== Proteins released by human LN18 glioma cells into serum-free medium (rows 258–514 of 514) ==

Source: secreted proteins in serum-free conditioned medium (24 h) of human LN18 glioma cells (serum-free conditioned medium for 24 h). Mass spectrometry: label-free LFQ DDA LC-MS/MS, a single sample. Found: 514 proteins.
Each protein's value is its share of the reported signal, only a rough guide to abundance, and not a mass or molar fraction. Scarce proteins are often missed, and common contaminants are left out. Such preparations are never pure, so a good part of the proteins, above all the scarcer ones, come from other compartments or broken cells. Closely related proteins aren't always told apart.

  DDX21/DDX50	0.037%
  PSMA6	0.037%
  API5	0.037%
  H1-5	0.037%
  CAP1	0.037%
  CPA4	0.036%
  MDH1	0.036%
  VCAN	0.036%
  TPM4	0.036%
  HEXA	0.036%
  ACAT2	0.035%
  FKBP4	0.035%
  CCT2	0.035%
  PHGDH	0.035%
  USP14	0.034%
  PYGB	0.034%
  SEC23A	0.034%
  ADAM9	0.033%
  ELAVL1	0.033%
  ACADVL	0.033%
  RPL5	0.033%
  HNRNPF	0.033%
  YWHAB	0.033%
  BMP1	0.032%
  PSMB1	0.032%
  HMGB2	0.032%
  IQGAP1	0.032%
  AP2A1	0.032%
  OTUB1	0.031%
  ALDH2	0.031%
  MAT2A	0.03%
  SSRP1	0.03%
  FAM3C	0.03%
  BLVRA	0.029%
  RPL6	0.029%
  RCN1	0.029%
  ATIC	0.029%
  NUDT21	0.029%
  EFHD2/EFHD1	0.029%
  TGFB1	0.028%
  CUTA	0.028%
  NARS1	0.028%
  DLD	0.027%
  HSPE1	0.027%
  AP1G1	0.027%
  HSPB1	0.027%
  GSTO1	0.027%
  ABHD14B	0.026%
  EEF1A2	0.026%
  ACAT1	0.026%
  RANBP1	0.026%
  KARS1	0.026%
  PGLS	0.025%
  IGFBP6	0.025%
  RNPEP	0.025%
  VPS29	0.025%
  EIF2S3/EIF2S3B	0.025%
  XRCC6	0.024%
  COPA	0.024%
  SDHA	0.024%
  TP53I3	0.024%
  PEBP1	0.024%
  BTD	0.024%
  HCFC1	0.024%
  EIF3F	0.023%
  RRM1	0.023%
  U2AF2	0.023%
  BLVRB	0.023%
  IDH1	0.023%
  GPC1	0.023%
  PARP1	0.023%
  ALCAM	0.023%
  HMBS	0.022%
  PFN2	0.022%
  GSPT1/GSPT2	0.022%
  CLU	0.022%
  EHD1	0.021%
  HYOU1	0.021%
  CTPS1	0.021%
  SHMT2	0.021%
  CLEC3B	0.02%
  EIF6	0.02%
  RPS3	0.02%
  PDCD6IP	0.02%
  CBX3	0.02%
  DHX15	0.02%
  ILF2	0.02%
  LAMA5	0.019%
  RPS20	0.019%
  MAPRE1	0.019%
  DDB1	0.019%
  FAH	0.019%
  RPS7	0.019%
  LTBP3	0.019%
  CSTB	0.019%
  IFI30	0.018%
  PSMB4	0.018%
  CDC37	0.018%
  LOX	0.018%
  EFEMP1	0.018%
  FUBP1	0.018%
  CAPRIN1	0.018%
  NACA/NACA4P	0.017%
  FEN1	0.017%
  YWHAQ	0.017%
  CCT6A/CCT6B	0.017%
  ACTR2	0.017%
  NAP1L4	0.016%
  CCT5	0.016%
  PSME1	0.016%
  KYAT3	0.016%
  GLB1	0.016%
  RPS21	0.016%
  HSPD1	0.016%
  ATRN	0.016%
  GSTM2	0.016%
  TFRC	0.016%
  KHDRBS1	0.015%
  EXT2	0.015%
  TUBB4B	0.015%
  PGM1	0.015%
  SOD1	0.015%
  AASDHPPT	0.015%
  SRSF2/SRSF8	0.015%
  FKBP3	0.015%
  PSME3	0.015%
  MTHFD1	0.015%
  EIF3I	0.015%
  SERPINB6	0.014%
  LTBP1	0.014%
  IARS1	0.014%
  LGALS3	0.014%
  BCCIP	0.014%
  ACO1	0.013%
  ARPC2	0.013%
  RBMX/RBMXL1	0.013%
  PSMA2	0.013%
  RARS1	0.013%
  VAT1	0.013%
  CAPN2	0.013%
  TXNDC17	0.013%
  PSMD2	0.013%
  PTX3	0.013%
  CANT1	0.013%
  SUPT16H	0.013%
  PDLIM1	0.012%
  RPS2	0.012%
  GDI1	0.012%
  PAFAH1B3	0.012%
  HNRNPA3	0.012%
  HMGB3	0.012%
  RNH1	0.012%
  PBDC1	0.012%
  CARS1	0.012%
  HSPG2	0.012%
  TWF1	0.012%
  EZR	0.012%
  AP3B1	0.012%
  SERBP1	0.012%
  ACAA2	0.011%
  HNRNPUL2	0.011%
  EIF3D	0.011%
  FSCN1	0.011%
  CACYBP	0.011%
  GOLM1	0.011%
  CSTF3	0.011%
  LMNB1	0.011%
  PABPN1	0.011%
  COPB1	0.011%
  ARL3	0.011%
  EIF1	0.01%
  SH3BGRL	0.01%
  RPL10A	0.01%
  CAPN1	0.01%
  PITPNB	0.01%
  SPTBN1	0.01%
  USP5	0.01%
  DSTN	0.01%
  TCOF1	0.0099%
  HDGF	0.0099%
  AK3	0.0099%
  PTGR1	0.0098%
  FAM50A	0.0097%
  AP1M1	0.0097%
  AHSA1	0.0096%
  EIF3CL/EIF3C	0.0095%
  MAPK1/MAPK3	0.0094%
  HNRNPR	0.0093%
  VPS35	0.0091%
  RPS15	0.009%
  CORO1C	0.0089%
  ANXA1	0.0089%
  MCTS1/MCTS2	0.0089%
  RPL36	0.0088%
  RPL7	0.0088%
  UBA2	0.0088%
  SF3A1	0.0088%
  SRSF3	0.0087%
  COPE	0.0087%
  TIAL1/TIA1	0.0085%
  DDT/DDTL	0.0082%
  HSPA5	0.0082%
  SRSF9	0.0078%
  USP7	0.0078%
  PTPN1	0.0078%
  DDX42	0.0076%
  PSMA3	0.0074%
  TPM2/TPM1	0.0071%
  EIF4A3	0.0067%
  ADSL	0.0067%
  NUCB2	0.0067%
  SCP2	0.0066%
  PACS1	0.0065%
  RDX	0.0065%
  SNRPA/SNRPB2	0.0063%
  CS	0.0063%
  ANGPT4	0.0063%
  CALM3/CALM2/CALM1	0.0062%
  STMN1/STMN2/STMN4	0.0061%
  MTREX	0.0061%
  TMPO	0.006%
  SEC24C	0.006%
  BUB3	0.0059%
  PSMD12	0.0059%
  DDX5	0.0058%
  NASP	0.0055%
  PSMD3	0.0055%
  PDIA6	0.0054%
  XPNPEP1	0.0049%
  LYPLA1	0.0049%
  PREP	0.0048%
  PPP1R7	0.0047%
  HMGN2/HMGN3	0.0046%
  NAXE	0.0045%
  RPL15	0.0045%
  RCC1	0.0044%
  SARNP	0.0043%
  VARS1	0.0042%
  LARS1	0.0038%
  DNAJC9	0.0036%
  LSM2	0.0036%
  SSB	0.0033%
  WDR82	0.0031%
  UGP2	0.0029%
  DEK	0.0028%
  USO1	0.0028%
  BLMH	0.0028%
  ACO2	0.0027%
  FH	0.0025%
  EIF4G1	0.0023%
  GSS	0.0022%
  PUF60	0.0019%
  PIK3R3	0.0018%
  CPPED1	0.0014%
  SRP72	0.0014%
  YARS1	0.0011%
  OSBP/OSBP2	0.001%